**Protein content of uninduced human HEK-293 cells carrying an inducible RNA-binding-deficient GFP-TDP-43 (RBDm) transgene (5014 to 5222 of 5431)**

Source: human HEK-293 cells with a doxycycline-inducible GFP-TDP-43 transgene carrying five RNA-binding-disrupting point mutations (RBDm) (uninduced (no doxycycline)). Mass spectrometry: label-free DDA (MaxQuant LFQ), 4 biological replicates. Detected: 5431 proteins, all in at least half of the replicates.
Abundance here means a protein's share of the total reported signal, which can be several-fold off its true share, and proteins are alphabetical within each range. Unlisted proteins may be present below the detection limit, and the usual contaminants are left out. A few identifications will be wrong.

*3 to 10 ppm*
Gene	Protein id	Description
ABRAXAS1	Q6UWZ7	BRCA1-A complex subunit Abraxas 1
ADAM10	O14672	Disintegrin and metalloproteinase domain-containing protein 10
ALKBH8	Q96BT7	tRNA (carboxymethyluridine(34)-5-O)-methyltransferase ALKBH8
ANAPC10	Q9UM13	Anaphase-promoting complex subunit 10
ANKRD39	Q53RE8	Ankyrin repeat domain-containing protein 39
APPL2	Q8NEU8	DCC-interacting protein 13-beta
ARHGAP19	Q14CB8	Rho GTPase-activating protein 19
ARL13B	Q3SXY8	ADP-ribosylation factor-like protein 13B
ARMC9	Q7Z3E5	LisH domain-containing protein ARMC9
ARMCX3	Q9UH62	Armadillo repeat-containing X-linked protein 3
ARMH3	Q5T2E6	Armadillo-like helical domain-containing protein 3
ARNT	P27540	Aryl hydrocarbon receptor nuclear translocator
ASF1B	Q9NVP2	Histone chaperone ASF1B
ASMTL	O95671	Probable bifunctional dTTP/UTP pyrophosphatase/methyltransferase protein
BLOC1S3	Q6QNY0	Biogenesis of lysosome-related organelles complex 1 subunit 3
BRIP1	Q9BX63	Fanconi anemia group J protein
BRSK2	Q8IWQ3	Serine/threonine-protein kinase BRSK2
C1D	Q13901	Nuclear nucleic acid-binding protein C1D
CABIN1	Q9Y6J0	Calcineurin-binding protein cabin-1
CBX4	O00257	E3 SUMO-protein ligase CBX4
CCNH	P51946	Cyclin-H
CCNY	Q8ND76	Cyclin-Y
CDC42EP4	Q9H3Q1	Cdc42 effector protein 4
CDK17	Q00537	Cyclin-dependent kinase 17
CDYL	Q9Y232	Chromodomain Y-like protein
CENPQ	Q7L2Z9	Centromere protein Q
CHM	P24386	Rab proteins geranylgeranyltransferase component A 1
CHMP6	Q96FZ7	Charged multivesicular body protein 6
CPEB4	Q17RY0	Cytoplasmic polyadenylation element-binding protein 4
CYP4X1	Q8N118	Cytochrome P450 4X1
CYTH1	Q15438	Cytohesin-1
DCAF11	Q8TEB1	DDB1- and CUL4-associated factor 11
DERPC	P0CG12	Decreased expression in renal and prostate cancer protein
DHRS3	O75911	Short-chain dehydrogenase/reductase 3
DMAC1	Q96GE9	Distal membrane-arm assembly complex protein 1
DNA2	P51530	DNA replication ATP-dependent helicase/nuclease DNA2
DPY19L3	Q6ZPD9	Protein C-mannosyl-transferase DPY19L3
EBAG9	O00559	Receptor-binding cancer antigen expressed on SiSo cells
EEF2K	O00418	Eukaryotic elongation factor 2 kinase
EFCAB14	O75071	EF-hand calcium-binding domain-containing protein 14
ELOVL7	A1L3X0	Very long chain fatty acid elongase 7
ELP6	Q0PNE2	Elongator complex protein 6
FAAH	O00519	Fatty-acid amide hydrolase 1
FBXO22	Q8NEZ5	F-box only protein 22
FBXO30	Q8TB52	F-box only protein 30
FEM1B	Q9UK73	Protein fem-1 homolog B
FKBP9/FKBP9P1	O95302	Peptidyl-prolyl cis-trans isomerase FKBP9
FLCN	Q8NFG4	Folliculin
FUT11	Q495W5	GDP-fucose protein O-fucosyltransferase 4
GCHFR	P30047	GTP cyclohydrolase 1 feedback regulatory protein
GFER	P55789	FAD-linked sulfhydryl oxidase ALR
GID4	Q8IVV7	Glucose-induced degradation protein 4 homolog
GKAP1	Q5VSY0	G kinase-anchoring protein 1
GNG7	O60262	Guanine nucleotide-binding protein G(I)/G(S)/G(O) subunit gamma-7
GTF2E1	P29083	General transcription factor IIE subunit 1
HIRA	P54198	Protein HIRA
ICE1	Q9Y2F5	Little elongation complex subunit 1
ING1	Q9UK53	Inhibitor of growth protein 1
IP6K1	Q92551	Inositol hexakisphosphate kinase 1
ITGA8	P53708	Integrin alpha-8
KAT6A	Q92794	Histone acetyltransferase KAT6A
LACTB	P83111	Serine beta-lactamase-like protein LACTB, mitochondrial
LRRC20	Q8TCA0	Leucine-rich repeat-containing protein 20
LYSMD1	Q96S90	LysM and putative peptidoglycan-binding domain-containing protein 1
MAF1	Q9H063	Repressor of RNA polymerase III transcription MAF1 homolog
MAGI1	Q96QZ7	Membrane-associated guanylate kinase, WW and PDZ domain-containing protein 1
MBD1	Q9UIS9	Methyl-CpG-binding domain protein 1
MCRS1	Q96EZ8	Microspherule protein 1
MED25	Q71SY5	Mediator of RNA polymerase II transcription subunit 25
MFGE8	Q08431	Lactadherin
MKNK1	Q9BUB5	MAP kinase-interacting serine/threonine-protein kinase 1
MMGT1	Q8N4V1	ER membrane protein complex subunit 5
MMS22L	Q6ZRQ5	Protein MMS22-like
MRM1	Q6IN84	rRNA methyltransferase 1, mitochondrial
MTMR9	Q96QG7	Myotubularin-related protein 9
MTX3	Q5HYI7	Metaxin-3
NAA30	Q147X3	N-alpha-acetyltransferase 30
NCEH1	Q6PIU2	Neutral cholesterol ester hydrolase 1
NDEL1	Q9GZM8	Nuclear distribution protein nudE-like 1
NEO1	Q92859	Neogenin
NFIC	P08651	Nuclear factor 1 C-type
OAS3	Q9Y6K5	2'-5'-oligoadenylate synthase 3
PCGF1	Q9BSM1	Polycomb group RING finger protein 1
PIEZO1	Q92508	Piezo-type mechanosensitive ion channel component 1
POGLUT1	Q8NBL1	Protein O-glucosyltransferase 1
POMGNT1	Q8WZA1	Protein O-linked-mannose beta-1,2-N-acetylglucosaminyltransferase 1
PRMT9	Q6P2P2	Protein arginine N-methyltransferase 9
PTAR1	Q7Z6K3	Protein prenyltransferase alpha subunit repeat-containing protein 1
PTPRK	Q15262	Receptor-type tyrosine-protein phosphatase kappa
PUSL1	Q8N0Z8	tRNA pseudouridine synthase-like 1
RAB34	Q9BZG1	Ras-related protein Rab-34
RABGEF1	Q9UJ41	Rab5 GDP/GTP exchange factor
RFXAP	O00287	Regulatory factor X-associated protein
RNF187	Q5TA31	E3 ubiquitin-protein ligase RNF187
RRAS2	P62070	Ras-related protein R-Ras2
SATB2	Q9UPW6	DNA-binding protein SATB2
SDC2	P34741	Syndecan-2
SETD1B	Q9UPS6	Histone-lysine N-methyltransferase SETD1B
SGO1	Q5FBB7	Shugoshin 1
SHKBP1	Q8TBC3	SH3KBP1-binding protein 1
SINHCAF	Q9NP50	SIN3-HDAC complex-associated factor
SKI	P12755	Ski oncogene
SLC1A3	P43003	Excitatory amino acid transporter 1
SLC25A21	Q9BQT8	Mitochondrial 2-oxodicarboxylate carrier
SLC27A3	Q5K4L6	Long-chain fatty acid transport protein 3
SLC44A1	Q8WWI5	Choline transporter-like protein 1
SLC7A2	P52569	Cationic amino acid transporter 2
SMARCAL1	Q9NZC9	SWI/SNF-related matrix-associated actin-dependent regulator of chromatin subfamily A-like protein 1
SNAPC1	Q16533	snRNA-activating protein complex subunit 1
SNIP1	Q8TAD8	Smad nuclear-interacting protein 1
SNX11	Q9Y5W9	Sorting nexin-11
STIM2	Q9P246	Stromal interaction molecule 2
STX3	Q13277	Syntaxin-3
TAF5	Q15542	Transcription initiation factor TFIID subunit 5
TAP2	Q03519	Antigen peptide transporter 2
TARS3	A2RTX5	Threonine--tRNA ligase 2, cytoplasmic
TBC1D22A	Q8WUA7	TBC1 domain family member 22A
TCF12	Q99081	Transcription factor 12
TMEM222	Q9H0R3	Transmembrane protein 222
TRAF4	Q9BUZ4	TNF receptor-associated factor 4
TRAM1	Q15629	Translocating chain-associated membrane protein 1
TSHZ3	Q63HK5	Teashirt homolog 3
TSR3	Q9UJK0	18S rRNA aminocarboxypropyltransferase
TUBGCP5	Q96RT8	Gamma-tubulin complex component 5
TUFT1	Q9NNX1	Tuftelin
UBE2J2	Q8N2K1	Ubiquitin-conjugating enzyme E2 J2
UBXN8	O00124	UBX domain-containing protein 8
UGGT2	Q9NYU1	UDP-glucose:glycoprotein glucosyltransferase 2
USP1	O94782	Ubiquitin carboxyl-terminal hydrolase 1
USP32	Q8NFA0	Ubiquitin carboxyl-terminal hydrolase 32
USP54	Q70EL1	Ubiquitin carboxyl-terminal hydrolase 54
WDR91	A4D1P6	WD repeat-containing protein 91
WNK2	Q9Y3S1	Serine/threonine-protein kinase WNK2
ZBTB21	Q9ULJ3	Zinc finger and BTB domain-containing protein 21
ZBTB9	Q96C00	Zinc finger and BTB domain-containing protein 9
ZKSCAN8	Q15776	Zinc finger protein with KRAB and SCAN domains 8
ZMYM1	Q5SVZ6	Zinc finger MYM-type protein 1
ZNF451	Q9Y4E5	E3 SUMO-protein ligase ZNF451
ZNF615	Q8N8J6	Zinc finger protein 615
ZNRF2	Q8NHG8	E3 ubiquitin-protein ligase ZNRF2
ZSWIM8	A7E2V4	Zinc finger SWIM domain-containing protein 8

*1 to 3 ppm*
Gene	Accession	Protein
AGPAT1	Q99943	1-acyl-sn-glycerol-3-phosphate acyltransferase alpha
ALKBH2	Q6NS38	DNA oxidative demethylase ALKBH2
ANKRD16	Q6P6B7	Ankyrin repeat domain-containing protein 16
ARSA	P15289	Arylsulfatase A
ASAP1	Q9ULH1	Arf-GAP with SH3 domain, ANK repeat and PH domain-containing protein 1
ATP7A	Q04656	Copper-transporting ATPase 1
BLOC1S4	Q9NUP1	Biogenesis of lysosome-related organelles complex 1 subunit 4
BOLA1	Q9Y3E2	BolA-like protein 1
BSDC1	Q9NW68	BSD domain-containing protein 1
CAMKK1	Q8N5S9	Calcium/calmodulin-dependent protein kinase kinase 1
CDK13	Q14004	Cyclin-dependent kinase 13
COG8	Q96MW5	Conserved oligomeric Golgi complex subunit 8
CRACD	Q6ZU35	Capping protein-inhibiting regulator of actin dynamics
CSRP1	P21291	Cysteine and glycine-rich protein 1
CTNNAL1	Q9UBT7	Alpha-catulin
DDX59	Q5T1V6	Probable ATP-dependent RNA helicase DDX59
DENND6A	Q8IWF6	Protein DENND6A
DHRS1	Q96LJ7	Dehydrogenase/reductase SDR family member 1
DHX35	Q9H5Z1	Probable ATP-dependent RNA helicase DHX35
DOCK11	Q5JSL3	Dedicator of cytokinesis protein 11
DPH6	Q7L8W6	Diphthine--ammonia ligase
ELP5	Q8TE02	Elongator complex protein 5
ESCO2	Q56NI9	N-acetyltransferase ESCO2
GGCX	P38435	Vitamin K-dependent gamma-carboxylase
GTF2H5	Q6ZYL4	General transcription factor IIH subunit 5
GTPBP8	Q8N3Z3	GTP-binding protein 8
INPP5A	Q14642	Inositol polyphosphate-5-phosphatase A
ITGA4	P13612	Integrin alpha-4
KDM2B	Q8NHM5	Lysine-specific demethylase 2B
LIAS	O43766	Lipoyl synthase, mitochondrial
LMBRD1	Q9NUN5	Lysosomal cobalamin transport escort protein LMBD1
LPGAT1	Q92604	Acyl-CoA:lysophosphatidylglycerol acyltransferase 1
MAP3K2	Q9Y2U5	Mitogen-activated protein kinase kinase kinase 2
MCM10	Q7L590	Protein MCM10 homolog
MCUB	Q9NWR8	Calcium uniporter regulatory subunit MCUb, mitochondrial
METTL5	Q9NRN9	rRNA N(6)-adenosine-methyltransferase METTL5
MGAT1	P26572	Alpha-1,3-mannosyl-glycoprotein 2-beta-N-acetylglucosaminyltransferase
MTMR2	Q13614	Phosphatidylinositol-3,5-bisphosphate 3-phosphatase MTMR2
MTO1	Q9Y2Z2	5-taurinomethyluridine-[tRNA] synthase subunit MTO1, mitochondrial
MTUS1	Q9ULD2	Microtubule-associated tumor suppressor 1
NGLY1	Q96IV0	Peptide-N(4)-(N-acetyl-beta-glucosaminyl)asparagine amidase
NPAT	Q14207	Protein NPAT
OSBPL2	Q9H1P3	Oxysterol-binding protein-related protein 2
PAN2	Q504Q3	PAN2-PAN3 deadenylation complex catalytic subunit PAN2
PDPR	Q8NCN5	Pyruvate dehydrogenase phosphatase regulatory subunit, mitochondrial
PHACTR4	Q8IZ21	Phosphatase and actin regulator 4
PLEKHM2	Q8IWE5	Pleckstrin homology domain-containing family M member 2
POLG2	Q9UHN1	DNA polymerase subunit gamma-2
PPP1R3D	O95685	Protein phosphatase 1 regulatory subunit 3D
QPCTL	Q9NXS2	Glutaminyl-peptide cyclotransferase-like protein
RAB38	P57729	Ras-related protein Rab-38
RAC3	P60763	Ras-related C3 botulinum toxin substrate 3
RCCD1	A6NED2	RCC1 domain-containing protein 1
RMC1	Q96DM3	Regulator of MON1-CCZ1 complex
RPGR	Q92834	X-linked retinitis pigmentosa GTPase regulator
RRN3	Q9NYV6	RNA polymerase I-specific transcription initiation factor RRN3
SDK2	Q58EX2	Protein sidekick-2
SELENON	Q9NZV5	Selenoprotein N
SLAIN1	Q8ND83	SLAIN motif-containing protein 1
SP2	Q02086	Transcription factor Sp2
SPINDOC	Q9BUA3	Spindlin interactor and repressor of chromatin-binding protein
STARD3	Q14849	StAR-related lipid transfer protein 3
TFPT	P0C1Z6	TCF3 fusion partner
TNRC6C	Q9HCJ0	Trinucleotide repeat-containing gene 6C protein
TOR3A	Q9H497	Torsin-3A
VMA22	Q96NT0	Vacuolar ATPase assembly protein VMA22
WDR45	Q9Y484	WD repeat domain phosphoinositide-interacting protein 4
YY1AP1/GON4L	Q9H869	YY1-associated protein 1